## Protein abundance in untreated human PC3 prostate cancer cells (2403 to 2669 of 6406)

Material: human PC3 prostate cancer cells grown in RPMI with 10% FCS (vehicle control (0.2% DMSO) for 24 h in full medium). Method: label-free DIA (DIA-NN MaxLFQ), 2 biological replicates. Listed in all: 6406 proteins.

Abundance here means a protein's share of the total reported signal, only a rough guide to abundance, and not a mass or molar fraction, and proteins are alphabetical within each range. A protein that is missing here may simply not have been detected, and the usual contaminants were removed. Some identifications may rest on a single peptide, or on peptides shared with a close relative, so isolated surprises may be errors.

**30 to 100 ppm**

| gene | name |
| --- | --- |
| AAMP | Angio-associated migratory cell protein |
| ABCD3 | ATP-binding cassette sub-family D member 3 |
| ABCF3 | ATP-binding cassette sub-family F member 3 |
| ABHD12 | Lysophosphatidylserine lipase ABHD12 |
| ACSL4 | Long-chain-fatty-acid--CoA ligase 4 |
| ACTR5 | Actin-related protein 5 |
| ADAM9 | Disintegrin and metalloproteinase domain-containing protein 9 |
| AKAP12 | A-kinase anchor protein 12 |
| AKR1C3 | Aldo-keto reductase family 1 member C3 |
| ALAD | Delta-aminolevulinic acid dehydratase |
| ALG1 | Chitobiosyldiphosphodolichol beta-mannosyltransferase |
| AP3M1 | AP-3 complex subunit mu-1 |
| ARG1 | Arginase-1 |
| ARMC6 | Armadillo repeat-containing protein 6 |
| ARMCX3 | Armadillo repeat-containing X-linked protein 3 |
| ARSB | Arylsulfatase B |
| ASH2L | Set1/Ash2 histone methyltransferase complex subunit ASH2 |
| ASL | Argininosuccinate lyase |
| ATG4B | Cysteine protease ATG4B |
| ATG5 | Autophagy protein 5 |
| ATP2B1 | Plasma membrane calcium-transporting ATPase 1 |
| ATP2B3 | Plasma membrane calcium-transporting ATPase 3 |
| ATP6V1D | V-type proton ATPase subunit D |
| ATXN2 | Ataxin-2 |
| BCAP29 | B-cell receptor-associated protein 29 |
| BCAR1 | Breast cancer anti-estrogen resistance protein 1 |
| BCL10 | B-cell lymphoma/leukemia 10 |
| BLMH | Bleomycin hydrolase |
| BPNT2 | Golgi-resident adenosine 3',5'-bisphosphate 3'-phosphatase |
| BRAT1 | Integrator complex assembly factor BRAT1 |
| BSDC1 | BSD domain-containing protein 1 |
| BUD23 | 18S rRNA (guanine-N(7))-methyltransferase |
| C5orf22 | UPF0489 protein C5orf22 |
| C9orf78 | Splicing factor C9orf78 |
| CANT1 | Soluble calcium-activated nucleotidase 1 |
| CBL | E3 ubiquitin-protein ligase CBL |
| CCDC43 | Coiled-coil domain-containing protein 43 |
| CDC27 | Cell division cycle protein 27 homolog |
| CDK6 | Cyclin-dependent kinase 6 |
| CDYL | Chromodomain Y-like protein |
| CIAO1 | Probable cytosolic iron-sulfur protein assembly protein CIAO1 |
| CIP2A | Protein CIP2A |
| CLPTM1 | Putative lipid scramblase CLPTM1 |
| COQ9 | Ubiquinone biosynthesis protein COQ9, mitochondrial |
| CPSF1 | Cleavage and polyadenylation specificity factor subunit 1 |
| CPTP | Ceramide-1-phosphate transfer protein |
| CSNK1A1 | Casein kinase I isoform alpha |
| CSNK2A2 | Casein kinase II subunit alpha' |
| CUL1 | Cullin-1 |
| CUL3 | Cullin-3 |
| CUL4B | Cullin-4B |
| DARS2 | Aspartate--tRNA ligase, mitochondrial |
| DBT | Lipoamide acyltransferase component of branched-chain alpha-keto acid dehydrogenase complex, mitochondrial |
| DCTN1 | Dynactin subunit 1 |
| DCXR | L-xylulose reductase |
| DHRS4 | Dehydrogenase/reductase SDR family member 4 |
| DHX36 | ATP-dependent DNA/RNA helicase DHX36 |
| DNAJB2 | DnaJ homolog subfamily B member 2 |
| DOHH | Deoxyhypusine hydroxylase |
| DRG2 | Developmentally-regulated GTP-binding protein 2 |
| DSG2 | Desmoglein-2 |
| DUSP12 | Dual specificity protein phosphatase 12 |
| ECSIT | Evolutionarily conserved signaling intermediate in Toll pathway, mitochondrial |
| EDC3 | Enhancer of mRNA-decapping protein 3 |
| EIPR1 | EARP and GARP complex-interacting protein 1 |
| ERG28 | Ergosterol biosynthetic protein 28 homolog |
| ERICH5 | Glutamate-rich protein 5 |
| ERLIN1 | Erlin-1 |
| ERLIN2 | Erlin-2 |
| ESYT2 | Extended synaptotagmin-2 |
| EXOC5 | Exocyst complex component 5 |
| FAM114A2 | Protein FAM114A2 |
| FILIP1 | Filamin-A-interacting protein 1 |
| FOXA2 | Hepatocyte nuclear factor 3-beta |
| FOXRED1 | FAD-dependent oxidoreductase domain-containing protein 1 |
| FTO | Alpha-ketoglutarate-dependent dioxygenase FTO |
| GAR1 | H/ACA ribonucleoprotein complex subunit 1 |
| GCLC | Glutamate--cysteine ligase catalytic subunit |
| GEMIN5 | Gem-associated protein 5 |
| GET4 | Golgi to ER traffic protein 4 homolog |
| GGA1 | ADP-ribosylation factor-binding protein GGA1 |
| GHITM | Growth hormone-inducible transmembrane protein |
| GMFG | Glia maturation factor gamma |
| GOLM1 | Golgi membrane protein 1 |
| GOLM2 | Protein GOLM2 |
| GPRC5A | Retinoic acid-induced protein 3 |
| GTF2E2 | Transcription initiation factor IIE subunit beta |
| GULP1 | PTB domain-containing engulfment adapter protein 1 |
| HEBP2 | Heme-binding protein 2 |
| HECTD1 | E3 ubiquitin-protein ligase HECTD1 |
| HOOK3 | Protein Hook homolog 3 |
| HPF1 | Histone PARylation factor 1 |
| HSPA13 | Heat shock 70 kDa protein 13 |
| IDI1 | Isopentenyl-diphosphate Delta-isomerase 1 |
| IQSEC2 | IQ motif and SEC7 domain-containing protein 2 |
| ISY1 | Pre-mRNA-splicing factor ISY1 homolog |
| ITGAV | Integrin alpha-V |
| KIF11 | Kinesin-like protein KIF11 |
| KIF2A | Kinesin-like protein KIF2A |
| KIFC1 | Kinesin-like protein KIFC1 |
| KNSTRN | Small kinetochore-associated protein |
| LAS1L | Ribosomal biogenesis protein LAS1L |
| LDLR | Low-density lipoprotein receptor |
| LRBA | Lipopolysaccharide-responsive and beige-like anchor protein |
| LSG1 | Large subunit GTPase 1 homolog |
| LYPLA1 | Acyl-protein thioesterase 1 |
| MACIR | Macrophage immunometabolism regulator |
| MAGT1 | Dolichyl-diphosphooligosaccharide--protein glycosyltransferase subunit MAGT1 |
| MB21D2 | Nucleotidyltransferase MB21D2 |
| MED15 | Mediator of RNA polymerase II transcription subunit 15 |
| MED18 | Mediator of RNA polymerase II transcription subunit 18 |
| MED25 | Mediator of RNA polymerase II transcription subunit 25 |
| MGAT2 | Alpha-1,6-mannosyl-glycoprotein 2-beta-N-acetylglucosaminyltransferase |
| MKRN2 | E3 ubiquitin-protein ligase makorin-2 |
| MRM3 | rRNA methyltransferase 3, mitochondrial |
| MRPL20 | Large ribosomal subunit protein bL20m |
| MRPL37 | Large ribosomal subunit protein mL37 |
| MRPL44 | Large ribosomal subunit protein mL44 |
| MRPS11 | Small ribosomal subunit protein uS11m |
| MRPS22 | Small ribosomal subunit protein mS22 |
| MTMR11 | Myotubularin-related protein 11 |
| MYD88 | Myeloid differentiation primary response protein MyD88 |
| MYH1 | Myosin-1 |
| NAA20 | N-alpha-acetyltransferase 20 |
| NCR3 | Natural cytotoxicity triggering receptor 3 |
| NDUFA8 | NADH dehydrogenase [ubiquinone] 1 alpha subcomplex subunit 8 |
| NDUFB10 | NADH dehydrogenase [ubiquinone] 1 beta subcomplex subunit 10 |
| NDUFV1 | NADH dehydrogenase [ubiquinone] flavoprotein 1, mitochondrial |
| NEFL | Neurofilament light polypeptide |
| NELFB | Negative elongation factor B |
| NELFCD | Negative elongation factor C/D |
| NEU1 | Sialidase-1 |
| NFS1 | Cysteine desulfurase |
| NFU1 | NFU1 iron-sulfur cluster scaffold homolog, mitochondrial |
| NGDN | Neuroguidin |
| NIF3L1 | NIF3-like protein 1 |
| NKPD1 | NTPase KAP family P-loop domain-containing protein 1 |
| NOB1 | RNA-binding protein NOB1 |
| NOL11 | Nucleolar protein 11 |
| NRBP1 | Nuclear receptor-binding protein |
| NT5E | 5'-nucleotidase |
| NUBPL | Iron-sulfur cluster transfer protein NUBPL |
| NUDCD2 | NudC domain-containing protein 2 |
| NUF2 | Kinetochore protein Nuf2 |
| NUP160 | Nuclear pore complex protein Nup160 |
| NUP37 | Nucleoporin Nup37 |
| ORM1 | Alpha-1-acid glycoprotein 1 |
| OS9 | Protein OS-9 |
| OTUD4 | OTU domain-containing protein 4 |
| PAK1IP1 | p21-activated protein kinase-interacting protein 1 |
| PANK4 | 4'-phosphopantetheine phosphatase |
| PAXX | Protein PAXX |
| PBXIP1 | Pre-B-cell leukemia transcription factor-interacting protein 1 |
| PCLO | Protein piccolo |
| PDXDC1 | Pyridoxal-dependent decarboxylase domain-containing protein 1 |
| PET100 | Protein PET100 homolog, mitochondrial |
| PI4KA | Phosphatidylinositol 4-kinase alpha |
| PICK1 | PRKCA-binding protein |
| PITHD1 | PITH domain-containing protein 1 |
| PKP3 | Plakophilin-3 |
| PLA2G4A | Cytosolic phospholipase A2 |
| PLRG1 | Pleiotropic regulator 1 |
| PNMA1 | Paraneoplastic antigen Ma1 |
| PNPLA6 | Patatin-like phospholipase domain-containing protein 6 |
| POLA1 | DNA polymerase alpha catalytic subunit |
| POLG2 | DNA polymerase subunit gamma-2 |
| POTEF | POTE ankyrin domain family member F |
| PPCS | Phosphopantothenate--cysteine ligase |
| PPIC | Peptidyl-prolyl cis-trans isomerase C |
| PPM1G | Protein phosphatase 1G |
| PPP1R21 | Protein phosphatase 1 regulatory subunit 21 |
| PPP6R1 | Serine/threonine-protein phosphatase 6 regulatory subunit 1 |
| PREB | Guanine nucleotide-exchange factor SEC12 |
| PRMT3 | Protein arginine N-methyltransferase 3 |
| PRPF4 | U4/U6 small nuclear ribonucleoprotein Prp4 |
| PTPN23 | Tyrosine-protein phosphatase non-receptor type 23 |
| Q6ZSR9 | Uncharacterized protein FLJ45252 |
| QDPR | Dihydropteridine reductase |
| RAB12 | Ras-related protein Rab-12 |
| RAB5IF | GEL complex subunit OPTI |
| RABEPK | Rab9 effector protein with kelch motifs |
| RACGAP1 | Rac GTPase-activating protein 1 |
| RAD21 | Double-strand-break repair protein rad21 homolog |
| RALGAPB | Ral GTPase-activating protein subunit beta |
| RBBP9 | Serine hydrolase RBBP9 |
| RBM27 | RNA-binding protein 27 |
| RCOR3 | REST corepressor 3 |
| REEP3 | Receptor expression-enhancing protein 3 |
| RER1 | Protein RER1 |
| RIDA | 2-iminobutanoate/2-iminopropanoate deaminase |
| RIOX2 | Ribosomal oxygenase 2 |
| ROCK2 | Rho-associated protein kinase 2 |
| RPAP3 | RNA polymerase II-associated protein 3 |
| RPL7L1 | Ribosomal protein uL30-like |
| RPP38 | Ribonuclease P protein subunit p38 |
| RRP8 | Ribosomal RNA-processing protein 8 |
| RTCA | RNA 3'-terminal phosphate cyclase |
| RTF2 | Replication termination factor 2 |
| SAMD4B | Protein Smaug homolog 2 |
| SAP30BP | SAP30-binding protein |
| SART3 | Spliceosome associated factor 3, U4/U6 recycling protein |
| SCYL2 | SCY1-like protein 2 |
| SEH1L | Nucleoporin SEH1 |
| SEL1L | Protein sel-1 homolog 1 |
| SERPINB1 | Leukocyte elastase inhibitor |
| SGPL1 | Sphingosine-1-phosphate lyase 1 |
| SGTB | Small glutamine-rich tetratricopeptide repeat-containing protein beta |
| SIX4 | Homeobox protein SIX4 |
| SLC25A11 | Mitochondrial 2-oxoglutarate/malate carrier protein |
| SLC25A20 | Mitochondrial carnitine/acylcarnitine carrier protein |
| SLC35B2 | Adenosine 3'-phospho 5'-phosphosulfate transporter 1 |
| SMARCC1 | SWI/SNF complex subunit SMARCC1 |
| SNX15 | Sorting nexin-15 |
| SOX15 | Transcription factor SOX-15 |
| SRI | Sorcin |
| STAMBP | STAM-binding protein |
| STK26 | Serine/threonine-protein kinase 26 |
| STK39 | STE20/SPS1-related proline-alanine-rich protein kinase |
| STMN2 | Stathmin-2 |
| SUMF1 | Formylglycine-generating enzyme |
| SWAP70 | Switch-associated protein 70 |
| SYNPO | Synaptopodin |
| TBCC | Tubulin-specific chaperone C |
| TBL2 | Transducin beta-like protein 2 |
| TBX3 | T-box transcription factor TBX3 |
| TERF2IP | Telomeric repeat-binding factor 2-interacting protein 1 |
| THG1L | Probable tRNA(His) guanylyltransferase |
| TJAP1 | Tight junction-associated protein 1 |
| TMED1 | Transmembrane emp24 domain-containing protein 1 |
| TMED7 | Transmembrane emp24 domain-containing protein 7 |
| TMEM9 | Proton-transporting V-type ATPase complex assembly regulator TMEM9 |
| TMTC3 | Protein O-mannosyl-transferase TMTC3 |
| TNPO3 | Transportin-3 |
| TOP1 | DNA topoisomerase 1 |
| TP53BP1 | TP53-binding protein 1 |
| TPRG1L | Tumor protein p63-regulated gene 1-like protein |
| TRIM47 | E3 ubiquitin-protein ligase TRIM47 |
| TRMT5 | tRNA (guanine(37)-N(1))-methyltransferase |
| TRMT6 | tRNA (adenine(58)-N(1))-methyltransferase non-catalytic subunit TRM6 |
| TSPYL2 | Testis-specific Y-encoded-like protein 2 |
| TSSC4 | U5 small nuclear ribonucleoprotein TSSC4 |
| TTI2 | TELO2-interacting protein 2 |
| TTN | Titin |
| UBE2A | Ubiquitin-conjugating enzyme E2 A |
| UBE2G2 | Ubiquitin-conjugating enzyme E2 G2 |
| UBE2Q1 | Ubiquitin-conjugating enzyme E2 Q1 |
| UBR7 | Putative E3 ubiquitin-protein ligase UBR7 |
| UMPS | Uridine 5'-monophosphate synthase |
| UNC119B | Protein unc-119 homolog B |
| USP15 | Ubiquitin carboxyl-terminal hydrolase 15 |
| USP36 | Ubiquitin carboxyl-terminal hydrolase 36 |
| UTP15 | U3 small nucleolar RNA-associated protein 15 homolog |
| UTRN | Utrophin |
| UXS1 | UDP-glucuronic acid decarboxylase 1 |
| VCPIP1 | Deubiquitinating protein VCPIP1 |
| VGF | Neurosecretory protein VGF |
| VMA22 | Vacuolar ATPase assembly protein VMA22 |
| VPS45 | Vacuolar protein sorting-associated protein 45 |
| VWA8 | von Willebrand factor A domain-containing protein 8 |
| WASHC3 | WASH complex subunit 3 |
| WDR3 | WD repeat-containing protein 3 |
| WDR44 | WD repeat-containing protein 44 |
| XPNPEP3 | Xaa-Pro aminopeptidase 3 |
| XPO7 | Exportin-7 |
| YARS2 | Tyrosine--tRNA ligase, mitochondrial |
| YME1L1 | ATP-dependent zinc metalloprotease YME1L1 |
| ZNF598 | E3 ubiquitin-protein ligase ZNF598 |